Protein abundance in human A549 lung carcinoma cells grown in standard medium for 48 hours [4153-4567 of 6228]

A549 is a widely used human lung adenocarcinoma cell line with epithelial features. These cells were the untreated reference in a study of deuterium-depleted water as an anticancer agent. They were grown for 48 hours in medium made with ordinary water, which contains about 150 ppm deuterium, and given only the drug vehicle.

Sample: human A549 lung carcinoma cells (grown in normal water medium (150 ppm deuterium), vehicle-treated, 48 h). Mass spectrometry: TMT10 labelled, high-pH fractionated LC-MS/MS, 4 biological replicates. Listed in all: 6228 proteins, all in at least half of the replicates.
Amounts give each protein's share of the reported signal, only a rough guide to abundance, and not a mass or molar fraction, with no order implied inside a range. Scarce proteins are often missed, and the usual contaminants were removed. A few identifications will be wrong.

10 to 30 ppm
• ABHD16A
• ABI2
• ABLIM3/ABLIM2
• ACSL1
• ACSS2
• ADGRE5
• AGFG2
• ALPK3
• ANK1
• ANKRD28
• AP1G2
• AP4E1
• ARID4B
• ARL1
• ARL4C/ARL4A/TRIM23
• ARMC8
• ARMH3
• ARMT1
• ASF1A
• ATP2B3
• ATP6V1F
• B3GAT3
• B4GAT1
• BABAM1
• BCAT1
• BCKDHB
• BIN1
• BIRC2
• BLM
• BLOC1S2
• BLTP3B
• BRD2
• BRD7
• C17orf75
• C1orf174
• C5orf24
• CAMK2G
• CARD19
• CASC3
• CBR4
• CDC20
• CDC34
• CDC37L1
• CDCA8
• CDK13
• CDK4
• CDK5RAP2
• CENPS
• CGAS
• CHAC2
• CHRAC1
• CLCN7
• CLGN
• CLIP4
• CLN6
• CLTCL1
• CLU
• CNOT11
• COA4
• COG2
• COG3
• COMMD6
• COQ6
• COQ8A
• COX15
• CUEDC2
• CUTC
• CXADR
• CYB5A
• CYBC1
• CYP20A1
• CYP2S1
• DAB2
• DAD1
• DAXX
• DCAF1
• DCTN5
• DCTN6
• DDAH1
• DDHD1
• DDHD2
• DERL1
• DGKA
• DGUOK
• DHODH
• DHX33
• DNAJC17
• DNAJC19
• DNASE2
• DPCD
• DSN1
• DUSP12
• EAPP
• ECSIT
• EIF2AK4
• EIF4A2
• EIF4EBP1
• EIF4ENIF1
• ELF1
• ELOF1
• ELOVL1
• ERCC4
• EXOC6
• EXOC6B
• EXOSC5
• FADD
• FAM111B
• FAM210A
• FAM32A
• FAR1
• FAU
• FBXL18
• FIBP
• FLVCR1
• FN3K
• FOXA2
• FOXK2
• FRMD8
• FUNDC2
• GATC
• GEMIN2
• GEMIN6
• GFER
• GHDC
• GJA1
• GLRX
• GLT8D1
• GLTP
• GMDS
• GNAI2
• GNB1L
• GOLT1B
• GPAA1
• GPALPP1
• GPAT3
• GPATCH11
• GPN1
• GRAMD1B
• GTF2H1
• GTF2H2C/GTF2H2
• GUK1
• H2AC21
• H2AC25/H2AC7/H2AC4
• HABP2
• HEATR3
• HERC1
• HEXIM2
• HJURP
• HLA-C
• HMCES
• HMGA2
• HSPA13
• HSPB8
• HSPG2
• HTRA2
• ICE2
• IGF2BP2
• IGFBP2
• IGFBP3
• IMP3
• IMP4
• IMPA2
• INPP4A
• INTS12
• INTS6
• IQSEC1
• IRAK4
• ISCA2
• ISG20L2
• ITGA11
• ITPK1
• IVD
• JADE1
• KATNA1
• KBTBD11
• KCNAB2
• KIFC1
• KNSTRN
• KTI12
• LAMTOR4
• LGALS8
• LIAT1
• LLGL2
• LMF2
• LPIN1
• LRCH3
• LRRC20
• LRRC41
• LRRC8A
• LSM1
• LSM14B
• LTBP1
• LYRM7
• MAFK
• MAN1B1
• MANBAL
• MAP3K4
• MAPK9/MAPK10
• MBOAT2
• MCCC1
• MCM3AP
• MEAF6
• MECP2
• MED12
• MED15
• MED16
• MED29
• MEN1
• MFN1
• MIF4GD
• MIS18A
• MLLT1
• MMAB
• MOCS3
• MORC2
• MPDU1
• MRM1
• MRPL16
• MRPL28
• MRPL35
• MSRB2
• MTERF3
• MTMR1
• MYL6B
• NAA40
• NACC1
• NARS2
• NBEAL1
• NCAPG2
• NCOA2
• NDC80
• NDUFS6
• NECAP1
• NECAP2
• NEMP1
• NHEJ1
• NIPBL
• NKIRAS2
• NOP10
• NOPCHAP1
• NPM3
• NRAS
• NSD2
• NSD3
• NSUN4
• NT5C3B
• NT5DC2
• NUDT1
• NUDT16L1
• OARD1
• OSBPL10
• OTUD6B
• OVCA2
• PANK2/PANK1
• PANK4
• PARD6B/PARD6G
• PARL
• PARP14
• PARP2
• PDPK1/PDPK2P
• PEX19
• PHF2
• PHF20L1
• PHF23
• PHRF1
• PIK3R4
• PIPSL
• PKD1
• PKD2
• PLBD2
• PLCD3
• PLEKHA5
• PLEKHG3
• PLIN2
• PNPLA6
• POF1B
• POLG
• POLR1D
• POP7
• PPP1R14B
• PRAF2
• PRCP
• PRKAB1
• PRKCD
• PRKRIP1
• PSMB8
• PTCD1
• PTER
• RAB22A
• RAB23
• RAB24
• RAB31
• RAB3D
• RAB8B
• RAB9A
• RABAC1
• RABEPK
• RABL3
• RASA1
• RBM15B
• RBMX2
• REL
• RELCH
• RNF181
• RNF2
• RPP25L
• RPRD1A
• RPS6KA1
• RPTOR
• RRP36
• RRP7A/RRP7BP
• RSRC1
• RTTN
• RUFY2
• RWDD1
• S100P
• SAP130
• SAP30
• SCO2
• SCRN3
• SDHAF3
• SEC24B
• SELENBP1
• SEMA4B
• SERF2
• SETD2
• SETX
• SFRP1
• SGPP1
• SGTB
• SHB
• SHFL
• SKA1
• SLC12A4
• SLC1A4
• SLC22A3
• SLC38A2
• SLC39A6
• SLC44A1
• SLC6A6
• SMAD5/SMAD1/SMAD9
• SNRPD1
• SOCS6
• SOS1
• SPAG1
• SPCS1
• SPIN1
• SPTBN4
• SRA1
• SREK1IP1
• SSR2
• STAG1
• STAMBPL1
• STK3
• STK32C
• STRA6
• STX8
• SYF2
• SYNJ2
• TAF6
• TANC1
• TAP1
• TAP2
• TAPBP
• TAPT1
• TARBP2
• TBC1D2
• TBP/TBPL2
• TJP2
• TMEM245
• TMEM87B
• TMUB1
• TNFRSF10B
• TNFRSF1A
• TP53
• TPPP3
• TRAFD1
• TRAPPC2L
• TRAPPC8
• TRIM9
• TSPAN14
• TSPAN3
• TTK
• TYW1/TYW1B
• UBE4B
• UCKL1
• UHRF2
• USE1
• USP22
• VAMP7
• VAMP8
• VPS72
• VWA8
• WAPL
• WARS2
• WASHC3
• WDR19
• WDR76
• WFS1
• WIZ
• WWTR1
• XYLB
• YAF2
• YIPF5
• ZC3H6
• ZC3H7B
• ZDHHC5
• ZFAND1
• ZFYVE19
• ZNF280C
• ZNF592
• ZNF787
• ZNF830
• ZNHIT2
• ZW10